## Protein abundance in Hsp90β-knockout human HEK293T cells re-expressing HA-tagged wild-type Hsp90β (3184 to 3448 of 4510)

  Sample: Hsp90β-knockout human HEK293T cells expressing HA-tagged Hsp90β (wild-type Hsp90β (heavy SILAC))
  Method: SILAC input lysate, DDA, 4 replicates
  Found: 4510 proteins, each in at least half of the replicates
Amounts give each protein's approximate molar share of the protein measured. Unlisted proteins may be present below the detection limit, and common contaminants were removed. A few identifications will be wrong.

| Gene | Accession | Protein | Share (ppm) | Seen in |
| --- | --- | --- | --- | --- |
| RABGGTA | Q92696 | Geranylgeranyl transferase type-2 subunit alpha | 6.9 | 4/4 |
| BAG1 | Q99933 | BAG family molecular chaperone regulator 1 | 6.9 | 4/4 |
| NGLY1 | Q96IV0 | Peptide-N(4)-(N-acetyl-beta-glucosaminyl)asparagine amidase | 6.9 | 4/4 |
| SLC39A3 | Q9BRY0 | Zinc transporter ZIP3 | 6.9 | 4/4 |
| TMEM106B | Q9NUM4 | Transmembrane protein 106B | 6.9 | 4/4 |
| CXorf38 | Q8TB03 | Uncharacterized protein CXorf38 | 6.8 | 4/4 |
| POP1 | Q99575 | Ribonucleases P/MRP protein subunit POP1 | 6.8 | 4/4 |
| SNX7 | Q9UNH6 | Sorting nexin-7 | 6.8 | 4/4 |
| EFL1 | Q7Z2Z2 | Elongation factor-like GTPase 1 | 6.8 | 4/4 |
| NCAPG2 | Q86XI2 | Condensin-2 complex subunit G2 | 6.8 | 4/4 |
| CNOT2 | Q9NZN8 | CCR4-NOT transcription complex subunit 2 | 6.8 | 4/4 |
| SLC6A8 | P48029 | Sodium- and chloride-dependent creatine transporter 1 | 6.8 | 4/4 |
| PNN | Q9H307 | Pinin | 6.7 | 4/4 |
| MAP7D1 | Q3KQU3 | MAP7 domain-containing protein 1 | 6.7 | 4/4 |
| SRSF9 | Q13242 | Serine/arginine-rich splicing factor 9 | 6.7 | 4/4 |
| TMT1B | Q6UX53 | Thiol S-methyltransferase TMT1B | 6.7 | 4/4 |
| CDK6 | Q00534 | Cyclin-dependent kinase 6 | 6.7 | 4/4 |
| RALGAPB | Q86X10 | Ral GTPase-activating protein subunit beta | 6.7 | 4/4 |
| PALS1 | Q8N3R9 | Protein PALS1 | 6.7 | 4/4 |
| ATG4A | Q8WYN0 | Cysteine protease ATG4A | 6.7 | 4/4 |
| GOLGA3 | Q08378 | Golgin subfamily A member 3 | 6.7 | 4/4 |
| FMR1 | Q06787 | Fragile X messenger ribonucleoprotein 1 | 6.7 | 4/4 |
| DHX38 | Q92620 | Pre-mRNA-splicing factor ATP-dependent RNA helicase PRP16 | 6.6 | 4/4 |
| AKAP1 | Q92667 | A-kinase anchor protein 1, mitochondrial | 6.6 | 4/4 |
| VCPIP1 | Q96JH7 | Deubiquitinating protein VCPIP1 | 6.6 | 4/4 |
| WDR82 | Q6UXN9 | WD repeat-containing protein 82 | 6.6 | 4/4 |
| DNMT1 | P26358 | DNA (cytosine-5)-methyltransferase 1 | 6.6 | 4/4 |
| SP1 | P08047 | Transcription factor Sp1 | 6.6 | 4/4 |
| DPH1 | Q9BZG8 | 2-(3-amino-3-carboxypropyl)histidine synthase subunit 1 | 6.6 | 4/4 |
| STAMBP | O95630 | STAM-binding protein | 6.6 | 4/4 |
| CLCC1 | Q96S66 | Chloride channel CLIC-like protein 1 | 6.6 | 4/4 |
| ACOT8 | O14734 | Acyl-coenzyme A thioesterase 8 | 6.6 | 4/4 |
| XIAP | P98170 | E3 ubiquitin-protein ligase XIAP | 6.6 | 4/4 |
| MYO1C | O00159 | Unconventional myosin-Ic | 6.5 | 4/4 |
| LEO1 | Q8WVC0 | RNA polymerase-associated protein LEO1 | 6.5 | 4/4 |
| CNOT6L/CNOT6 | Q96LI5 | CCR4-NOT transcription complex subunit 6-like | 6.5 | 4/4 |
| PTK7 | Q13308 | Inactive tyrosine-protein kinase 7 | 6.5 | 4/4 |
| DHPS | P49366 | Deoxyhypusine synthase | 6.5 | 4/4 |
| GCC2 | Q8IWJ2 | GRIP and coiled-coil domain-containing protein 2 | 6.5 | 4/4 |
| CRTC2 | Q53ET0 | CREB-regulated transcription coactivator 2 | 6.5 | 4/4 |
| TMEM214 | Q6NUQ4 | Transmembrane protein 214 | 6.5 | 4/4 |
| NSMCE1 | Q8WV22 | Non-structural maintenance of chromosomes element 1 homolog | 6.5 | 4/4 |
| RRP15 | Q9Y3B9 | RRP15-like protein | 6.5 | 4/4 |
| TRMT6 | Q9UJA5 | tRNA (adenine(58)-N(1))-methyltransferase non-catalytic subunit TRM6 | 6.5 | 4/4 |
| EPB41 | P11171 | Protein 4.1 | 6.4 | 4/4 |
| CCNK | O75909 | Cyclin-K | 6.4 | 4/4 |
| ALG9 | Q9H6U8 | Alpha-1,2-mannosyltransferase ALG9 | 6.4 | 4/4 |
| F8A1 | P23610 | 40-kDa huntingtin-associated protein | 6.4 | 4/4 |
| WDR73 | Q6P4I2 | Integrator complex assembly factor WDR73 | 6.4 | 4/4 |
| TAMM41 | Q96BW9 | Phosphatidate cytidylyltransferase, mitochondrial | 6.4 | 4/4 |
| DPH2 | Q9BQC3 | 2-(3-amino-3-carboxypropyl)histidine synthase subunit 2 | 6.4 | 4/4 |
| HS2ST1 | Q7LGA3 | Heparan sulfate 2-O-sulfotransferase 1 | 6.4 | 4/4 |
| MRTFA | Q969V6 | Myocardin-related transcription factor A | 6.4 | 4/4 |
| RELCH | Q9P260 | RAB11-binding protein RELCH | 6.4 | 4/4 |
| ARHGEF7 | Q14155 | Rho guanine nucleotide exchange factor 7 | 6.3 | 4/4 |
| AP5S1 | Q9NUS5 | AP-5 complex subunit sigma-1 | 6.3 | 4/4 |
| DNAJC12 | Q9UKB3 | DnaJ homolog subfamily C member 12 | 6.3 | 4/4 |
| ADD2 | P35612 | Beta-adducin | 6.3 | 4/4 |
| NOC4L | Q9BVI4 | Nucleolar complex protein 4 homolog | 6.3 | 4/4 |
| RABGEF1 | Q9UJ41 | Rab5 GDP/GTP exchange factor | 6.3 | 4/4 |
| LTN1 | O94822 | E3 ubiquitin-protein ligase listerin | 6.3 | 4/4 |
| TTC33 | Q6PID6 | Tetratricopeptide repeat protein 33 | 6.3 | 4/4 |
| TJP2 | Q9UDY2 | Tight junction protein 2 | 6.3 | 4/4 |
| SMAP2 | Q8WU79 | Stromal membrane-associated protein 2 | 6.3 | 4/4 |
| CPTP | Q5TA50 | Ceramide-1-phosphate transfer protein | 6.3 | 4/4 |
| SH3PXD2B | A1X283 | SH3 and PX domain-containing protein 2B | 6.3 | 4/4 |
| VKORC1L1 | Q8N0U8 | Vitamin K epoxide reductase complex subunit 1-like protein 1 | 6.3 | 4/4 |
| RAB23 | Q9ULC3 | Ras-related protein Rab-23 | 6.3 | 4/4 |
| MBOAT2 | Q6ZWT7 | Membrane-bound glycerophospholipid O-acyltransferase 2 | 6.2 | 4/4 |
| STXBP2 | Q15833 | Syntaxin-binding protein 2 | 6.2 | 4/4 |
| MRPL10 | Q7Z7H8 | Large ribosomal subunit protein uL10m | 6.2 | 4/4 |
| THTPA | Q9BU02 | Thiamine-triphosphatase | 6.2 | 4/4 |
| STAT5B | P51692 | Signal transducer and activator of transcription 5B | 6.2 | 4/4 |
| RBPMS | Q93062 | RNA-binding protein with multiple splicing | 6.2 | 4/4 |
| SLC30A9 | Q6PML9 | Proton-coupled zinc antiporter SLC30A9, mitochondrial | 6.2 | 4/4 |
| BLOC1S1 | P78537 | Biogenesis of lysosome-related organelles complex 1 subunit 1 | 6.2 | 4/4 |
| ATXN3 | P54252 | Ataxin-3 | 6.2 | 4/4 |
| ALG1 | Q9BT22 | Chitobiosyldiphosphodolichol beta-mannosyltransferase | 6.2 | 4/4 |
| RPL7L1 | Q6DKI1 | Ribosomal protein uL30-like | 6.2 | 4/4 |
| NCK1 | P16333 | SH2/SH3 adapter protein NCK1 | 6.2 | 4/4 |
| APBB1 | O00213 | Amyloid beta precursor protein binding family B member 1 | 6.1 | 4/4 |
| SYMPK | Q92797 | Symplekin | 6.1 | 4/4 |
| AIDA | Q96BJ3 | Axin interactor, dorsalization-associated protein | 6.1 | 4/4 |
| FASTKD2 | Q9NYY8 | FAST kinase domain-containing protein 2, mitochondrial | 6.1 | 4/4 |
| A0A1B0GUL7 | A0A1B0GUL7 |  | 6.1 | 4/4 |
| TIPIN | Q9BVW5 | TIMELESS-interacting protein | 6.1 | 4/4 |
| FAM20B | O75063 | Glycosaminoglycan xylosylkinase | 6.1 | 4/4 |
| YIPF3 | Q9GZM5 | Protein YIPF3 | 6.1 | 4/4 |
| GOLGA5 | Q8TBA6 | Golgin subfamily A member 5 | 6.1 | 4/4 |
| BLOC1S5 | Q8TDH9 | Biogenesis of lysosome-related organelles complex 1 subunit 5 | 6.1 | 4/4 |
| NISCH | Q9Y2I1 | Nischarin | 6.1 | 4/4 |
| ATG9A | Q7Z3C6 | Autophagy-related protein 9A | 6.1 | 4/4 |
| GALNT1 | Q10472 | Polypeptide N-acetylgalactosaminyltransferase 1 | 6 | 4/4 |
| PRKAG1 | P54619 | 5'-AMP-activated protein kinase subunit gamma-1 | 6 | 4/4 |
| U2SURP | O15042 | U2 snRNP-associated SURP motif-containing protein | 6 | 4/4 |
| RPP38 | P78345 | Ribonuclease P protein subunit p38 | 6 | 4/4 |
| YIPF6 | Q96EC8 | Protein YIPF6 | 6 | 4/4 |
| SSBP3/SSBP2 | Q9BWW4 | Single-stranded DNA-binding protein 3 | 6 | 4/4 |
| ARFGEF2 | Q9Y6D5 | Brefeldin A-inhibited guanine nucleotide-exchange protein 2 | 6 | 4/4 |
| RBFOX2 | O43251 | RNA binding protein fox-1 homolog 2 | 6 | 4/4 |
| ASPH | Q12797 | Aspartyl/asparaginyl beta-hydroxylase | 6 | 4/4 |
| RHOT2 | Q8IXI1 | Mitochondrial Rho GTPase 2 | 6 | 4/4 |
| TOR3A | Q9H497 | Torsin-3A | 6 | 4/4 |
| POLR3A | O14802 | DNA-directed RNA polymerase III subunit RPC1 | 6 | 4/4 |
| WASHC4 | Q2M389 | WASH complex subunit 4 | 6 | 4/4 |
| AMPH | P49418 | Amphiphysin | 6 | 4/4 |
| C11orf68 | Q9H3H3 | UPF0696 protein C11orf68 | 5.9 | 4/4 |
| UBXN6 | Q9BZV1 | UBX domain-containing protein 6 | 5.9 | 4/4 |
| SEC24A | O95486 | Protein transport protein Sec24A | 5.9 | 4/4 |
| REPIN1 | Q9BWE0 | DNA-binding protein REPIN1 | 5.9 | 4/4 |
| TIA1 | C9JTN7 | TIA1 cytotoxic granule associated RNA binding protein | 5.9 | 4/4 |
| GIT2 | Q14161 | ARF GTPase-activating protein GIT2 | 5.9 | 4/4 |
| MAN1A2 | O60476 | Mannosyl-oligosaccharide 1,2-alpha-mannosidase IB | 5.9 | 4/4 |
| DNAAF10 | Q96MX6 | Dynein axonemal assembly factor 10 | 5.9 | 4/4 |
| BUB1B | O60566 | Mitotic checkpoint serine/threonine-protein kinase BUB1 beta | 5.9 | 4/4 |
| DERA | Q9Y315 | Deoxyribose-phosphate aldolase | 5.9 | 4/4 |
| ADO | Q96SZ5 | 2-aminoethanethiol dioxygenase | 5.9 | 4/4 |
| RABGAP1 | Q9Y3P9 | Rab GTPase-activating protein 1 | 5.9 | 4/4 |
| PTBP2 | Q9UKA9 | Polypyrimidine tract-binding protein 2 | 5.9 | 4/4 |
| WARS2 | Q9UGM6 | Tryptophan--tRNA ligase, mitochondrial | 5.9 | 4/4 |
| CELF1 | Q92879 | CUGBP Elav-like family member 1 | 5.9 | 4/4 |
| DLGAP5 | Q15398 | Disks large-associated protein 5 | 5.8 | 4/4 |
| GNB4 | Q9HAV0 | Guanine nucleotide-binding protein subunit beta-4 | 5.8 | 4/4 |
| POLR2G | P62487 | DNA-directed RNA polymerase II subunit RPB7 | 5.8 | 4/4 |
| WDFY1 | Q8IWB7 | WD repeat and FYVE domain-containing protein 1 | 5.8 | 4/4 |
| LIMA1 | Q9UHB6 | LIM domain and actin-binding protein 1 | 5.8 | 4/4 |
| POLR3F | Q9H1D9 | DNA-directed RNA polymerase III subunit RPC6 | 5.8 | 4/4 |
| DHODH | Q02127 | Dihydroorotate dehydrogenase (quinone), mitochondrial | 5.8 | 4/4 |
| USP13 | Q92995 | Ubiquitin carboxyl-terminal hydrolase 13 | 5.8 | 4/4 |
| BAG5 | Q9UL15 | BAG family molecular chaperone regulator 5 | 5.8 | 4/4 |
| PPP4R1 | Q8TF05 | Serine/threonine-protein phosphatase 4 regulatory subunit 1 | 5.8 | 4/4 |
| RDH13 | Q8NBN7 | Retinol dehydrogenase 13 | 5.7 | 4/4 |
| MTHFS | P49914 | 5-formyltetrahydrofolate cyclo-ligase | 5.7 | 4/4 |
| CTR9 | Q6PD62 | RNA polymerase-associated protein CTR9 homolog | 5.7 | 4/4 |
| GTF3C3 | Q9Y5Q9 | General transcription factor 3C polypeptide 3 | 5.7 | 4/4 |
| PPM1E | Q8WY54 | Protein phosphatase 1E | 5.7 | 4/4 |
| STK24 | Q9Y6E0 | Serine/threonine-protein kinase 24 | 5.7 | 4/4 |
| POLDIP3 | Q9BY77 | Polymerase delta-interacting protein 3 | 5.7 | 4/4 |
| SLC44A1 | Q8WWI5 | Choline transporter-like protein 1 | 5.7 | 4/4 |
| ROCK1 | Q13464 | Rho-associated protein kinase 1 | 5.7 | 4/4 |
| TAB2 | Q9NYJ8 | TGF-beta-activated kinase 1 and MAP3K7-binding protein 2 | 5.6 | 4/4 |
| KIAA1143 | Q96AT1 | Uncharacterized protein KIAA1143 | 5.6 | 4/4 |
| POLR3C | Q9BUI4 | DNA-directed RNA polymerase III subunit RPC3 | 5.6 | 4/4 |
| ANKLE2 | Q86XL3 | Ankyrin repeat and LEM domain-containing protein 2 | 5.6 | 4/4 |
| TTC27 | Q6P3X3 | Tetratricopeptide repeat protein 27 | 5.6 | 4/4 |
| NOP58 | Q9Y2X3 | Nucleolar protein 58 | 5.6 | 4/4 |
| CCDC8 | Q9H0W5 | Coiled-coil domain-containing protein 8 | 5.6 | 4/4 |
| USP33 | Q8TEY7 | Ubiquitin carboxyl-terminal hydrolase 33 | 5.6 | 4/4 |
| KIAA1191 | Q96A73 | Putative monooxygenase p33MONOX | 5.6 | 4/4 |
| FASTKD5 | Q7L8L6 | FAST kinase domain-containing protein 5, mitochondrial | 5.6 | 4/4 |
| NEMF | O60524 | Ribosome quality control complex subunit NEMF | 5.6 | 4/4 |
| CHCHD6 | Q9BRQ6 | MICOS complex subunit MIC25 | 5.5 | 3/4 |
| TCP11L1 | Q9NUJ3 | T-complex protein 11-like protein 1 | 5.5 | 4/4 |
| WRNIP1 | Q96S55 | ATPase WRNIP1 | 5.5 | 4/4 |
| SLC9A6 | Q92581 | Sodium/hydrogen exchanger 6 | 5.5 | 4/4 |
| TELO2 | Q9Y4R8 | Telomere length regulation protein TEL2 homolog | 5.5 | 4/4 |
| SAMD4B | Q5PRF9 | Protein Smaug homolog 2 | 5.5 | 4/4 |
| IFT52 | Q9Y366 | Intraflagellar transport protein 52 homolog | 5.5 | 4/4 |
| RMDN3 | Q96TC7 | Regulator of microtubule dynamics protein 3 | 5.5 | 4/4 |
| MAGEB2 | O15479 | Melanoma-associated antigen B2 | 5.4 | 4/4 |
| PCYT2 | Q99447 | Ethanolamine-phosphate cytidylyltransferase | 5.4 | 4/4 |
| UBE3C | Q15386 | Ubiquitin-protein ligase E3C | 5.4 | 4/4 |
| MON2 | Q7Z3U7 | Protein MON2 homolog | 5.4 | 4/4 |
| C2orf49 | Q9BVC5 | Ashwin | 5.4 | 4/4 |
| PTGR3 | Q8N4Q0 | Prostaglandin reductase 3 | 5.4 | 4/4 |
| WFS1 | O76024 | Wolframin | 5.4 | 4/4 |
| PDCD2L | Q9BRP1 | Programmed cell death protein 2-like | 5.4 | 4/4 |
| RAB6D/RAB6C | Q53S08 | Ras-related protein Rab-6D | 5.4 | 4/4 |
| TRIM23 | P36406 | E3 ubiquitin-protein ligase TRIM23 | 5.4 | 4/4 |
| TP53BP1 | Q12888 | TP53-binding protein 1 | 5.4 | 4/4 |
| MFGE8 | Q08431 | Lactadherin | 5.4 | 4/4 |
| ACY1 | Q03154 | Aminoacylase-1 | 5.4 | 4/4 |
| RELL1 | Q8IUW5 | RELT-like protein 1 | 5.4 | 4/4 |
| SEPTIN3 | Q9UH03 | Neuronal-specific septin-3 | 5.4 | 4/4 |
| CHUK | O15111 | Inhibitor of nuclear factor kappa-B kinase subunit alpha | 5.4 | 4/4 |
| CNOT11 | Q9UKZ1 | CCR4-NOT transcription complex subunit 11 | 5.4 | 4/4 |
| TRIM26 | Q12899 | Tripartite motif-containing protein 26 | 5.4 | 4/4 |
| SHOC2 | Q9UQ13 | Leucine-rich repeat protein SHOC-2 | 5.3 | 4/4 |
| SPAG7 | O75391 | Sperm-associated antigen 7 | 5.3 | 4/4 |
| BLOC1S3 | Q6QNY0 | Biogenesis of lysosome-related organelles complex 1 subunit 3 | 5.3 | 4/4 |
| RAVER2 | Q9HCJ3 | Ribonucleoprotein PTB-binding 2 | 5.3 | 4/4 |
| WASHC5 | Q12768 | WASH complex subunit 5 | 5.3 | 4/4 |
| GRIPAP1 | Q4V328 | GRIP1-associated protein 1 | 5.3 | 4/4 |
| CLASP1 | Q7Z460 | CLIP-associating protein 1 | 5.3 | 4/4 |
| ERCC6L | Q2NKX8 | DNA excision repair protein ERCC-6-like | 5.3 | 4/4 |
| PDRG1 | Q9NUG6 | p53 and DNA damage-regulated protein 1 | 5.3 | 4/4 |
| ZNHIT2 | Q9UHR6 | Zinc finger HIT domain-containing protein 2 | 5.3 | 4/4 |
| PSME4 | Q14997 | Proteasome activator complex subunit 4 | 5.3 | 4/4 |
| HMGCL | P35914 | Hydroxymethylglutaryl-CoA lyase, mitochondrial | 5.2 | 4/4 |
| ERLEC1 | Q96DZ1 | Endoplasmic reticulum lectin 1 | 5.2 | 4/4 |
| MICALL1 | Q8N3F8 | MICAL-like protein 1 | 5.2 | 4/4 |
| HSD17B7 | P56937 | 3-keto-steroid reductase/17-beta-hydroxysteroid dehydrogenase 7 | 5.2 | 4/4 |
| ITGA5 | P08648 | Integrin alpha-5 | 5.2 | 4/4 |
| RTF1 | Q92541 | RNA polymerase-associated protein RTF1 homolog | 5.2 | 4/4 |
| ECD | O95905 | Protein ecdysoneless homolog | 5.2 | 4/4 |
| DHX16 | O60231 | Pre-mRNA-splicing factor ATP-dependent RNA helicase DHX16 | 5.2 | 4/4 |
| NOLC1 | Q14978 | Nucleolar and coiled-body phosphoprotein 1 | 5.2 | 4/4 |
| RBM42 | Q9BTD8 | RNA-binding protein 42 | 5.1 | 4/4 |
| SEZ6L2 | Q6UXD5 | Seizure 6-like protein 2 | 5.1 | 4/4 |
| ANKRD49 | Q8WVL7 | Ankyrin repeat domain-containing protein 49 | 5.1 | 4/4 |
| PIK3R4 | Q99570 | Phosphoinositide 3-kinase regulatory subunit 4 | 5.1 | 4/4 |
| NOL9 | Q5SY16 | Polynucleotide 5'-hydroxyl-kinase NOL9 | 5.1 | 4/4 |
| ATPAF2 | Q8N5M1 | ATP synthase mitochondrial F1 complex assembly factor 2 | 5.1 | 4/4 |
| RPUSD2 | Q8IZ73 | Pseudouridylate synthase RPUSD2 | 5.1 | 4/4 |
| WDR11 | Q9BZH6 | WD repeat-containing protein 11 | 5.1 | 4/4 |
| RAB12 | Q6IQ22 | Ras-related protein Rab-12 | 5.1 | 4/4 |
| MAF1 | Q9H063 | Repressor of RNA polymerase III transcription MAF1 homolog | 5 | 4/4 |
| DNAJC13 | O75165 | DnaJ homolog subfamily C member 13 | 5 | 4/4 |
| IFT74 | Q96LB3 | Intraflagellar transport protein 74 homolog | 5 | 4/4 |
| MFN1 | Q8IWA4 | Mitofusin-1 | 5 | 4/4 |
| LMNA | P02545 | Prelamin-A/C | 5 | 4/4 |
| ZNF629 | Q9UEG4 | Zinc finger protein 629 | 5 | 4/4 |
| HAUS8 | Q9BT25 | HAUS augmin-like complex subunit 8 | 5 | 4/4 |
| LYN | P07948 | Tyrosine-protein kinase Lyn | 5 | 4/4 |
| NUMA1 | Q14980 | Nuclear mitotic apparatus protein 1 | 5 | 4/4 |
| RRS1 | Q15050 | Ribosome biogenesis regulatory protein homolog | 4.9 | 4/4 |
| COG7 | P83436 | Conserved oligomeric Golgi complex subunit 7 | 4.9 | 4/4 |
| ELP6 | Q0PNE2 | Elongator complex protein 6 | 4.9 | 4/4 |
| AMFR | Q9UKV5 | E3 ubiquitin-protein ligase AMFR | 4.9 | 4/4 |
| CASP6 | P55212 | Caspase-6 | 4.9 | 4/4 |
| FKBP9 | O95302 | Peptidyl-prolyl cis-trans isomerase FKBP9 | 4.9 | 4/4 |
| SELENOO | Q9BVL4 | Protein adenylyltransferase SelO, mitochondrial | 4.9 | 4/4 |
| ABR | Q12979 | Active breakpoint cluster region-related protein | 4.9 | 4/4 |
| MFN2 | O95140 | Mitofusin-2 | 4.9 | 4/4 |
| CA8 | P35219 | Carbonic anhydrase-related protein | 4.9 | 3/4 |
| RAPH1 | Q70E73 | Ras-associated and pleckstrin homology domains-containing protein 1 | 4.9 | 4/4 |
| PARVA | Q9NVD7 | Alpha-parvin | 4.9 | 4/4 |
| ALDH1L2 | Q3SY69 | Mitochondrial 10-formyltetrahydrofolate dehydrogenase | 4.9 | 4/4 |
| CHID1 | Q9BWS9 | Chitinase domain-containing protein 1 | 4.9 | 4/4 |
| PTPN23 | Q9H3S7 | Tyrosine-protein phosphatase non-receptor type 23 | 4.9 | 4/4 |
| DDX42 | Q86XP3 | ATP-dependent RNA helicase DDX42 | 4.9 | 4/4 |
| GSE1 | Q14687 | Genetic suppressor element 1 | 4.9 | 4/4 |
| CCDC93 | Q567U6 | Coiled-coil domain-containing protein 93 | 4.9 | 4/4 |
| C9orf40 | Q8IXQ3 | Uncharacterized protein C9orf40 | 4.9 | 4/4 |
| CCNA2 | P20248 | Cyclin-A2 | 4.9 | 4/4 |
| ERI3 | O43414 | ERI1 exoribonuclease 3 | 4.9 | 3/4 |
| FNBP1 | Q96RU3 | Formin-binding protein 1 | 4.8 | 4/4 |
| MRTFB | Q9ULH7 | Myocardin-related transcription factor B | 4.8 | 4/4 |
| ACBD5 | Q5T8D3 | Acyl-CoA-binding domain-containing protein 5 | 4.8 | 4/4 |
| RIOX2 | Q8IUF8 | Ribosomal oxygenase 2 | 4.8 | 4/4 |
| VPS37B | Q9H9H4 | Vacuolar protein sorting-associated protein 37B | 4.8 | 4/4 |
| PHKA1 | P46020 | Phosphorylase b kinase regulatory subunit alpha, skeletal muscle isoform | 4.8 | 4/4 |
| MAP1A | P78559 | Microtubule-associated protein 1A | 4.8 | 4/4 |
| COQ3 | Q9NZJ6 | Ubiquinone biosynthesis O-methyltransferase, mitochondrial | 4.8 | 4/4 |
| PODXL2 | Q9NZ53 | Podocalyxin-like protein 2 | 4.8 | 4/4 |
| QRSL1 | Q9H0R6 | Glutamyl-tRNA(Gln) amidotransferase subunit A, mitochondrial | 4.8 | 4/4 |
| USP47 | Q96K76 | Ubiquitin carboxyl-terminal hydrolase 47 | 4.8 | 4/4 |
| COA7 | Q96BR5 | Cytochrome c oxidase assembly factor 7 | 4.8 | 4/4 |
| SNTB2 | Q13425 | Beta-2-syntrophin | 4.7 | 4/4 |
| OXR1 | Q8N573 | Oxidation resistance protein 1 | 4.7 | 4/4 |
| MTOR | P42345 | Serine/threonine-protein kinase mTOR | 4.7 | 4/4 |
| RCHY1 | Q96PM5 | RING finger and CHY zinc finger domain-containing protein 1 | 4.7 | 4/4 |
| RBMS1 | P29558 | RNA-binding motif, single-stranded-interacting protein 1 | 4.7 | 4/4 |
| VPS33A | Q96AX1 | Vacuolar protein sorting-associated protein 33A | 4.7 | 4/4 |
| TTC5 | Q8N0Z6 | Tetratricopeptide repeat protein 5 | 4.7 | 4/4 |
| YJU2 | Q9BW85 | Splicing factor YJU2 | 4.7 | 4/4 |
| SMAD5/SMAD1 | Q99717 | Mothers against decapentaplegic homolog 5 | 4.7 | 4/4 |
| VPS33B | Q9H267 | Vacuolar protein sorting-associated protein 33B | 4.7 | 4/4 |
| SNF8 | Q96H20 | Vacuolar-sorting protein SNF8 | 4.7 | 4/4 |
| SLC33A1 | O00400 | Acetyl-coenzyme A transporter 1 | 4.7 | 4/4 |
| LAS1L | Q9Y4W2 | Ribosomal biogenesis protein LAS1L | 4.7 | 4/4 |
| SEC24D | O94855 | Protein transport protein Sec24D | 4.7 | 4/4 |
| CIP2A | Q8TCG1 | Protein CIP2A | 4.7 | 4/4 |
| PHKB | Q93100 | Phosphorylase b kinase regulatory subunit beta | 4.6 | 4/4 |
| L1RE1 | Q9UN81 | LINE-1 retrotransposable element ORF1 protein | 4.6 | 4/4 |